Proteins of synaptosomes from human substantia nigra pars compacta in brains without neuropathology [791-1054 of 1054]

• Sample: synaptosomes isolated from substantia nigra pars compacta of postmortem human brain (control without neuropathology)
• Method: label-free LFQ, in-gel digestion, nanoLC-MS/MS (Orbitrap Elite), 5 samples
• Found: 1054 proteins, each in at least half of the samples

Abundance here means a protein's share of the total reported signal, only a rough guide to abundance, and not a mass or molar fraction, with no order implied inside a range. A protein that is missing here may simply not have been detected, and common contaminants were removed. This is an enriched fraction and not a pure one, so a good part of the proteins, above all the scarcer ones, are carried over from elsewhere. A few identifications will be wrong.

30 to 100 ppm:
Gene,Accession,Description,Known location
AAK1,Q2M2I8,AP2-associated protein kinase 1,cell membrane and membrane
ABCD3,P28288,ATP-binding cassette sub-family D member 3,peroxisome
ABHD12,Q8N2K0,Lysophosphatidylserine lipase ABHD12,endoplasmic reticulum
ACLY,P53396,ATP-citrate synthase,cytoplasm and cytosol
ACSL1,P33121,Long-chain-fatty-acid--CoA ligase 1,mitochondrion and peroxisome
ACTR1B,P42025,Beta-centractin,cytoplasm and cytoskeleton
ACTR3,P61158,Actin-related protein 3,cytoplasm and cytoskeleton
AGT,P01019,Angiotensinogen,secreted
AKAP12,Q02952,A-kinase anchor protein 12,cytoplasm and cell cortex
ALDH3A2,P51648,Aldehyde dehydrogenase family 3 member A2,microsome membrane and endoplasmic reticulum
ANXA2/ANXA2P2,P07355,Annexin A2,secreted and extracellular space
AP3B2,Q13367,AP-3 complex subunit beta-2,cytoplasmic vesicle and clathrin-coated vesicle membrane
ARFGAP1,Q8N6T3,ADP-ribosylation factor GTPase-activating protein 1,cytoplasm and Golgi
ARPC1A,Q92747,Actin-related protein 2/3 complex subunit 1A,cytoplasm and cytoskeleton
ARPC1B,O15143,Actin-related protein 2/3 complex subunit 1B,cytoplasm and cytoskeleton
ARPC5L,Q9BPX5,Actin-related protein 2/3 complex subunit 5-like protein,cytoplasm and cytoskeleton
BLVRB,P30043,Flavin reductase (NADPH),cytoplasm
BSG,P35613,Basigin,melanosome and cell membrane
C4B/C4A,P0C0L5,Complement C4-B,secreted and synapse
CACYBP,Q9HB71,Calcyclin-binding protein,nucleus and cytoplasm
CALB2,P22676,Calretinin,synapse and cell projection
CAPZA1,P52907,F-actin-capping protein subunit alpha-1,cytoplasm and cytoskeleton
CASKIN1,Q8WXD9,Caskin-1,cytoplasm
CCDC51,Q96ER9,Mitochondrial potassium channel,mitochondrion
CDC37,Q16543,Hsp90 co-chaperone Cdc37,cytoplasm
CFL1,P23528,Cofilin-1,nucleus and cytoplasm
CISD2,Q8N5K1,CDGSH iron-sulfur domain-containing protein 2,endoplasmic reticulum and mitochondrion
CIT,O14578,Citron Rho-interacting kinase,cytoplasm
CKAP5,Q14008,Cytoskeleton-associated protein 5,cytoplasm and cytoskeleton
COPA,P53621,Coatomer subunit alpha,cytoplasm and Golgi
COQ10B,Q9H8M1,"Coenzyme Q-binding protein COQ10 homolog B, mitochondrial",mitochondrion
COQ8A,Q8NI60,"Atypical kinase COQ8A, mitochondrial",mitochondrion
CORO2B,Q9UQ03,Coronin-2B,cytoplasm and cytoskeleton
CSE1L,P55060,Exportin-2,cytoplasm and nucleus
CTNND2,Q9UQB3,Catenin delta-2,nucleus and cell junction
CYFIP2,Q96F07,Cytoplasmic FMR1-interacting protein 2,cytoplasm and nucleus
DAO,P14920,D-amino-acid oxidase,peroxisome and cytoplasm
DAP3,P51398,Small ribosomal subunit protein mS29,mitochondrion
DDOST,P39656,Dolichyl-diphosphooligosaccharide--protein glycosyltransferase 48 kDa subunit,endoplasmic reticulum
DIRAS1,O95057,GTP-binding protein Di-Ras1,cell membrane
DIRAS2,Q96HU8,GTP-binding protein Di-Ras2,cell membrane
DNAJB4,Q9UDY4,DnaJ homolog subfamily B member 4,cytoplasm and cell membrane
DPYSL4,O14531,Dihydropyrimidinase-related protein 4,cytoplasm
DUSP3,P51452,Dual specificity protein phosphatase 3,nucleus and cytoplasm
ECSIT,Q9BQ95,"Evolutionarily conserved signaling intermediate in Toll pathway, mitochondrial",cytoplasm and nucleus
ENOPH1,Q9UHY7,Enolase-phosphatase E1,cytoplasm and nucleus
ENPP6,Q6UWR7,Glycerophosphocholine cholinephosphodiesterase ENPP6,cell membrane
ESYT1,Q9BSJ8,Extended synaptotagmin-1,endoplasmic reticulum and cell membrane
FKBP4,Q02790,Peptidyl-prolyl cis-trans isomerase FKBP4,cytoplasm and cytosol
FKBP8,Q14318,Peptidyl-prolyl cis-trans isomerase FKBP8,mitochondrion
FSD1L,Q9BXM9,FSD1-like protein,
FUNDC2,Q9BWH2,FUN14 domain-containing protein 2,mitochondrion and nucleus
G6PD,P11413,Glucose-6-phosphate 1-dehydrogenase,cytoplasm and cytosol
GBE1,Q04446,"1,4-alpha-glucan-branching enzyme",
GCLC,P48506,Glutamate--cysteine ligase catalytic subunit,
GDAP1L1,Q96MZ0,Ganglioside-induced differentiation-associated protein 1-like 1,
GGH,Q92820,Gamma-glutamyl hydrolase,secreted and extracellular space
GNA13,Q14344,Guanine nucleotide-binding protein subunit alpha-13,cell membrane and melanosome
GNL1,P36915,Guanine nucleotide-binding protein-like 1,
HAX1,O00165,HCLS1-associated protein X-1,mitochondrion and endoplasmic reticulum
HMGCL,P35914,"Hydroxymethylglutaryl-CoA lyase, mitochondrial",mitochondrion and peroxisome
HPCA/HPCAL1/NCALD,P84074,Neuron-specific calcium-binding protein hippocalcin,cytoplasm and cytosol
IGKC,P01834,Immunoglobulin kappa constant,secreted and cell membrane
IGLC3/IGLC2/IGLC6/…,P0DOY3,Immunoglobulin lambda constant 3,secreted and cell membrane
IPO7,O95373,Importin-7,cytoplasm and nucleus
IQSEC1,Q6DN90,IQ motif and SEC7 domain-containing protein 1,cytoplasm and nucleus
ISCA1,Q9BUE6,"Iron-sulfur cluster assembly 1 homolog, mitochondrial",mitochondrion
ISOC2,Q96AB3,Isochorismatase domain-containing protein 2,cytoplasm and nucleus
KARS1,Q15046,Lysine--tRNA ligase,cytoplasm and cytosol
KIF1A,Q12756,Kinesin-like protein KIF1A,cytoplasm and cytoskeleton
KIF21A,Q7Z4S6,Kinesin-like protein KIF21A,cytoplasm and cytoskeleton
KIF2A,O00139,Kinesin-like protein KIF2A,cytoplasm and cytoskeleton
KIF5C,O60282,Kinesin heavy chain isoform 5C,cytoplasm and cytoskeleton
L1CAM,P32004,Neural cell adhesion molecule L1,cell membrane and cell projection
L2HGDH,Q9H9P8,"L-2-hydroxyglutarate dehydrogenase, mitochondrial",mitochondrion
LGI1,O95970,Leucine-rich glioma-inactivated protein 1,secreted and synapse
LLGL1,Q15334,Lethal(2) giant larvae protein homolog 1,early endosome membrane and Golgi
LRRC47,Q8N1G4,Leucine-rich repeat-containing protein 47,
MAP2K2,P36507,Dual specificity mitogen-activated protein kinase kinase 2,cytoplasm and membrane
MBLAC2,Q68D91,Acyl-coenzyme A thioesterase MBLAC2,endoplasmic reticulum and cell membrane
MCU,Q8NE86,"Calcium uniporter protein, mitochondrial",mitochondrion
MCUR1,Q96AQ8,Mitochondrial calcium uniporter regulator 1,mitochondrion
MPST,P25325,3-mercaptopyruvate sulfurtransferase,cytoplasm and mitochondrion
MRPL11,Q9Y3B7,Large ribosomal subunit protein uL11m,mitochondrion
MRPL13,Q9BYD1,Large ribosomal subunit protein uL13m,mitochondrion
MRPL28,Q13084,Large ribosomal subunit protein bL28m,mitochondrion
MRPL37,Q9BZE1,Large ribosomal subunit protein mL37,mitochondrion
MRPL38,Q96DV4,Large ribosomal subunit protein mL38,mitochondrion
MRPL4,Q9BYD3,Large ribosomal subunit protein uL4m,mitochondrion
MRPL40,Q9NQ50,Large ribosomal subunit protein mL40,mitochondrion
MRPL46,Q9H2W6,Large ribosomal subunit protein mL46,mitochondrion
MRPL49,Q13405,Large ribosomal subunit protein mL49,mitochondrion
MRPS27,Q92552,Small ribosomal subunit protein mS27,cytoplasm and mitochondrion
MRPS34,P82930,Small ribosomal subunit protein mS34,mitochondrion
MRPS9,P82933,Small ribosomal subunit protein uS9m,mitochondrion
MT-ND4,P03905,NADH-ubiquinone oxidoreductase chain 4,mitochondrion
MTARC1,Q5VT66,Mitochondrial amidoxime-reducing component 1,mitochondrion and membrane
MTX3,Q5HYI7,Metaxin-3,mitochondrion
MYH9,P35579,Myosin-9,cytoplasm and cytoskeleton
MYLK,Q15746,"Myosin light chain kinase, smooth muscle",cytoplasm and cell projection
NAP1L4,Q99733,Nucleosome assembly protein 1-like 4,nucleus and cytoplasm
NARS1,O43776,"Asparagine--tRNA ligase, cytoplasmic",cytoplasm
NAXE,Q8NCW5,NAD(P)H-hydrate epimerase,mitochondrion and secreted
NDUFAB1,O14561,"Acyl carrier protein, mitochondrial",mitochondrion
NLN,Q9BYT8,"Neurolysin, mitochondrial",mitochondrion and cytoplasm
NPC1,O15118,NPC intracellular cholesterol transporter 1,late endosome membrane and lysosome
NPTN,Q9Y639,Neuroplastin,cell membrane and postsynaptic density
NQO1,P15559,NAD(P)H dehydrogenase [quinone] 1,cytoplasm and cytosol
OCRL,Q01968,Inositol polyphosphate 5-phosphatase OCRL,cytoplasmic vesicle and phagosome membrane
OGA,O60502,Protein O-GlcNAcase,nucleus and cytoplasm
OGT,O15294,UDP-N-acetylglucosamine--peptide N-acetylglucosaminyltransferase 110 kDa subunit,nucleus and cytoplasm
PCLO,Q9Y6V0,Protein piccolo,presynaptic active zone
PDK1,Q15118,"[Pyruvate dehydrogenase (acetyl-transferring)] kinase isozyme 1, mitochondrial",mitochondrion
PDP1,Q9P0J1,"[Pyruvate dehydrogenase [acetyl-transferring]]-phosphatase 1, mitochondrial",mitochondrion
PDXP,Q96GD0,Chronophin,cytoplasm and cytosol
PGLS,O95336,6-phosphogluconolactonase,cytoplasm
PGM1,P36871,Phosphoglucomutase-1,cytoplasm
PGM2L1,Q6PCE3,"Glucose 1,6-bisphosphate synthase",cytoplasm and cytosol
PGS1,Q32NB8,"CDP-diacylglycerol--glycerol-3-phosphate 3-phosphatidyltransferase, mitochondrial",mitochondrion
PHACTR1,Q9C0D0,Phosphatase and actin regulator 1,cytoplasm and synapse
PHKB,Q93100,Phosphorylase b kinase regulatory subunit beta,cell membrane
PIP5K1C,O60331,Phosphatidylinositol 4-phosphate 5-kinase type-1 gamma,cell membrane and endomembrane system
PITPNA,Q00169,Phosphatidylinositol transfer protein alpha isoform,cytoplasm and nucleus
PLCB1,Q9NQ66,"1-phosphatidylinositol 4,5-bisphosphate phosphodiesterase beta-1",nucleus and cytoplasm
PLCD1,P51178,"1-phosphatidylinositol 4,5-bisphosphate phosphodiesterase delta-1",
PLCD3,Q8N3E9,"1-phosphatidylinositol 4,5-bisphosphate phosphodiesterase delta-3",membrane and cytoplasm
PLPBP,O94903,Pyridoxal phosphate homeostasis protein,
POLDIP2,Q9Y2S7,Polymerase delta-interacting protein 2,mitochondrion and nucleus
POR,P16435,NADPH--cytochrome P450 reductase,endoplasmic reticulum
PPP2R5D,Q14738,Serine/threonine-protein phosphatase 2A 56 kDa regulatory subunit delta isoform,cytoplasm and nucleus
PRKAR1A,P10644,cAMP-dependent protein kinase type I-alpha regulatory subunit,cell membrane
PSMC2,P35998,26S proteasome regulatory subunit 7,cytoplasm
PSMC6,P62333,26S proteasome regulatory subunit 10B,cytoplasm and nucleus
PSMD1,Q99460,26S proteasome non-ATPase regulatory subunit 1,
PSMD2,Q13200,26S proteasome non-ATPase regulatory subunit 2,
PSMD3,O43242,26S proteasome non-ATPase regulatory subunit 3,
PTCD3,Q96EY7,Small ribosomal subunit protein mS39,mitochondrion
PTPMT1,Q8WUK0,Phosphatidylglycerophosphatase and protein-tyrosine phosphatase 1,mitochondrion
PYCR1,P32322,"Pyrroline-5-carboxylate reductase 1, mitochondrial",mitochondrion
QKI,Q96PU8,KH domain-containing RNA-binding protein QKI,nucleus and cytoplasm
RAB10,P61026,Ras-related protein Rab-10,cytoplasmic vesicle membrane and Golgi
RAB1B/RAB1C,Q9H0U4,Ras-related protein Rab-1B,cytoplasm and membrane
RAB2B,Q8WUD1,Ras-related protein Rab-2B,cell membrane and endoplasmic reticulum
RAB3B,P20337,Ras-related protein Rab-3B,cell membrane and Golgi
RAP1GAP,P47736,Rap1 GTPase-activating protein 1,Golgi
RAPGEF4,Q8WZA2,Rap guanine nucleotide exchange factor 4,cytoplasm and membrane
RDH13,Q8NBN7,Retinol dehydrogenase 13,mitochondrion
RDH14,Q9HBH5,Retinol dehydrogenase 14,
RDX,P35241,Radixin,cell membrane and cytoplasm
RGS14,O43566,Regulator of G-protein signaling 14,nucleus and pml body
RGS7,P49802,Regulator of G-protein signaling 7,cytoplasm and cytosol
RHOG,P84095,Rho-related GTP-binding protein RhoG,cell membrane
RHOT2,Q8IXI1,Mitochondrial Rho GTPase 2,mitochondrion
RMDN1,Q96DB5,Regulator of microtubule dynamics protein 1,cytoplasm and cytoskeleton
RPH3A,Q9Y2J0,Rabphilin-3A,cytoplasmic vesicle and secretory vesicle
RPL18,Q07020,Large ribosomal subunit protein eL18,cytoplasm and cytosol
RPL7,P18124,Large ribosomal subunit protein uL30,cytoplasm
RPN2,P04844,Dolichyl-diphosphooligosaccharide--protein glycosyltransferase subunit 2,endoplasmic reticulum
RPS2,P15880,Small ribosomal subunit protein uS5,cytoplasm and nucleus
RPS3,P23396,Small ribosomal subunit protein uS3,cytoplasm and nucleus
RPS7,P62081,Small ribosomal subunit protein eS7,cytoplasm and cytoskeleton
RRAGC/RRAGD,Q9HB90,Ras-related GTP-binding protein C,cytoplasm and nucleus
RTL8C/RTL8B/RTL8A,A6ZKI3,Retrotransposon Gag-like protein 8C,
RUVBL2,Q9Y230,RuvB-like 2,nucleus and nucleoplasm
SACM1L,Q9NTJ5,Phosphatidylinositol-3-phosphatase SAC1,endoplasmic reticulum and Golgi
SCAMP3,O14828,Secretory carrier-associated membrane protein 3,membrane
SCIN,Q9Y6U3,Scinderin,cytoplasm and cytoskeleton
SCN2A,Q99250,Sodium channel protein type 2 subunit alpha,cell membrane
SDR39U1,Q9NRG7,Epimerase family protein SDR39U1,
SELENBP1,Q13228,Methanethiol oxidase,nucleus and cytoplasm
SERPINA1,P01009,Alpha-1-antitrypsin,secreted and endoplasmic reticulum
SERPINA3,P01011,Alpha-1-antichymotrypsin,secreted
SERPINB6,P35237,Serpin B6,cytoplasm
SGSM1,Q2NKQ1,Small G protein signaling modulator 1,Golgi and cytoplasmic vesicle membrane
SIAE,Q9HAT2,Sialate O-acetylesterase,lysosome and cytoplasm
SLC1A2,P43004,Excitatory amino acid transporter 2,cell membrane
SLC25A24,Q6NUK1,Mitochondrial adenyl nucleotide antiporter SLC25A24,mitochondrion
SLC25A27,O95847,Mitochondrial uncoupling protein 4,mitochondrion
SNCG,O76070,Gamma-synuclein,cytoplasm and perinuclear region
SNPH,O15079,Syntaphilin,membrane and synapse
SNTA1,Q13424,Alpha-1-syntrophin,cell membrane and sarcolemma
SNX27,Q96L92,Sorting nexin-27,early endosome membrane and cytoplasm
SPR,P35270,Sepiapterin reductase,cytoplasm
SPTBN4,Q9H254,"Spectrin beta chain, non-erythrocytic 4",cytoplasm and cytoskeleton
SRCIN1,Q9C0H9,SRC kinase signaling inhibitor 1,cytoplasm and cytoskeleton
STAT1,P42224,Signal transducer and activator of transcription 1-alpha/beta,cytoplasm and nucleus
STIM1,Q13586,Stromal interaction molecule 1,cell membrane and endoplasmic reticulum
STOM,P27105,Stomatin,cell membrane and cytoplasm
STRAP,Q9Y3F4,Serine-threonine kinase receptor-associated protein,cytoplasm and nucleus
SUOX,P51687,"Sulfite oxidase, mitochondrial",mitochondrion
SYNE1,Q8NF91,Nesprin-1,nucleus and cytoplasm
SYT12,Q8IV01,Synaptotagmin-12,cytoplasmic vesicle and secretory vesicle
TH,P07101,Tyrosine 3-monooxygenase,cytoplasm and perinuclear region
TIMMDC1,Q9NPL8,"Complex I assembly factor TIMMDC1, mitochondrial",mitochondrion
TMED10,P49755,Transmembrane emp24 domain-containing protein 10,endoplasmic reticulum and Golgi
TMX4,Q9H1E5,Thioredoxin-related transmembrane protein 4,nucleus and endoplasmic reticulum
TNR,Q92752,Tenascin-R,secreted and extracellular space
TOLLIP,Q9H0E2,Toll-interacting protein,cytoplasm and endosome
TPD52,P55327,Tumor protein D52,
TPT1,P13693,Translationally-controlled tumor protein,cytoplasm
TRAF3,Q13114,TNF receptor-associated factor 3,cytoplasm and endosome
TTLL12,Q14166,Tubulin--tyrosine ligase-like protein 12,cytoplasm and midbody
TUBB3,Q13509,Tubulin beta-3 chain,cytoplasm and cytoskeleton
UGP2,Q16851,UTP--glucose-1-phosphate uridylyltransferase,cytoplasm
UQCC1,Q9NVA1,Ubiquinol-cytochrome c reductase complex assembly factor 1,mitochondrion and cytoplasmic vesicle
USO1,O60763,General vesicular transport factor p115,cytoplasm and cytosol
VAPB,O95292,Vesicle-associated membrane protein-associated protein B/C,endoplasmic reticulum
VGF,O15240,Neurosecretory protein VGF,secreted and cytoplasmic vesicle
VPS16,Q9H269,Vacuolar protein sorting-associated protein 16 homolog,late endosome membrane and lysosome
VPS26B,Q4G0F5,Vacuolar protein sorting-associated protein 26B,cytoplasm and membrane
WDR37,Q9Y2I8,WD repeat-containing protein 37,cytoplasm and nucleus
YARS1,P54577,"Tyrosine--tRNA ligase, cytoplasmic",cytoplasm and nucleus
YARS2,Q9Y2Z4,"Tyrosine--tRNA ligase, mitochondrial",mitochondrion
YKT6,O15498,Synaptobrevin homolog YKT6,cytoplasm and cytosol
YWHAB,P31946,14-3-3 protein beta/alpha,cytoplasm and melanosome

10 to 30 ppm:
Gene,Protein id,Name,Known location
ADD3,Q9UEY8,Gamma-adducin,cytoplasm and cytoskeleton
AFG1L,Q8WV93,AFG1-like ATPase,mitochondrion
ANK3,Q12955,Ankyrin-3,cytoplasm and cytoskeleton
BPHL,Q86WA6,Serine hydrolase BPHL,mitochondrion
C3,P01024,Complement C3,secreted and cell surface
CACNA2D2,Q9NY47,Voltage-dependent calcium channel subunit alpha-2/delta-2,membrane
CPS1,P31327,"Carbamoyl-phosphate synthase [ammonia], mitochondrial",mitochondrion and nucleus
CYRIB,Q9NUQ9,CYFIP-related Rac1 interactor B,membrane and mitochondrion
DNAJB1,P25685,DnaJ homolog subfamily B member 1,cytoplasm and nucleus
EFR3B,Q9Y2G0,Protein EFR3 homolog B,cell membrane and cytoplasm
EIF4G2,P78344,Eukaryotic translation initiation factor 4 gamma 2,
EXOC6B,Q9Y2D4,Exocyst complex component 6B,
FAAH,O00519,Fatty-acid amide hydrolase 1,endomembrane system and cytoplasm
FAM210B,Q96KR6,"Protein FAM210B, mitochondrial",mitochondrion
GAA,P10253,Lysosomal alpha-glucosidase,lysosome
GABRB2/GABRB1/GABRB3,P47870,Gamma-aminobutyric acid receptor subunit beta-2,postsynaptic cell membrane and cell membrane
HAPLN4,Q86UW8,Hyaluronan and proteoglycan link protein 4,secreted and extracellular space
ISOC1,Q96CN7,Isochorismatase domain-containing protein 1,
LDAH,Q9H6V9,Lipid droplet-associated hydrolase,lipid droplet and endoplasmic reticulum
LRP1,Q07954,Prolow-density lipoprotein receptor-related protein 1,cell membrane and membrane
LTA4H,P09960,Leukotriene A-4 hydrolase,cytoplasm
MARS2,Q96GW9,"Methionine--tRNA ligase, mitochondrial",mitochondrion
MIPEP,Q99797,Mitochondrial intermediate peptidase,mitochondrion
MRPL15,Q9P015,Large ribosomal subunit protein uL15m,mitochondrion
MRPS31,Q92665,Small ribosomal subunit protein mS31,mitochondrion
NCKIPSD,Q9NZQ3,NCK-interacting protein with SH3 domain,nucleus
PACS1,Q6VY07,Phosphofurin acidic cluster sorting protein 1,Golgi
PRMT5,O14744,Protein arginine N-methyltransferase 5,cytoplasm and nucleus
PSMC3,P17980,26S proteasome regulatory subunit 6A,cytoplasm and nucleus
PSMD11,O00231,26S proteasome non-ATPase regulatory subunit 11,nucleus and cytoplasm
PTPN9,P43378,Tyrosine-protein phosphatase non-receptor type 9,cytoplasm
RAB1A,P62820,Ras-related protein Rab-1A,Golgi and endoplasmic reticulum
RHEB,Q15382,GTP-binding protein Rheb,endomembrane system and lysosome
SARS1,P49591,"Serine--tRNA ligase, cytoplasmic",cytoplasm and nucleus
SERAC1,Q96JX3,Protein SERAC1,mitochondrion and endoplasmic reticulum
SLC25A19,Q9HC21,Mitochondrial thiamine pyrophosphate carrier,mitochondrion
SLC8A1,P32418,Sodium/calcium exchanger 1,cell membrane
SNX3,O60493,Sorting nexin-3,early endosome and cytoplasmic vesicle
SYBU,Q9NX95,Syntabulin,cytoplasm and cytoskeleton
TJP2,Q9UDY2,Tight junction protein 2,cell junction and adherens junction
TXNDC5,Q8NBS9,Thioredoxin domain-containing protein 5,endoplasmic reticulum
VPS45,Q9NRW7,Vacuolar protein sorting-associated protein 45,Golgi and endosome membrane
XPNPEP1,Q9NQW7,Xaa-Pro aminopeptidase 1,cytoplasm and cytosol

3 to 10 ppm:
Gene name,Protein id,Protein,Known location
ACOX1,Q15067,Peroxisomal acyl-coenzyme A oxidase 1,peroxisome
COPB2,P35606,Coatomer subunit beta',cytoplasm and cytosol
HDHD2,Q9H0R4,Haloacid dehalogenase-like hydrolase domain-containing protein 2,
HNRNPH3,P31942,Heterogeneous nuclear ribonucleoprotein H3,nucleus
PSMC4,P43686,26S proteasome regulatory subunit 6B,cytoplasm and nucleus
SEL1L,Q9UBV2,Protein sel-1 homolog 1,endoplasmic reticulum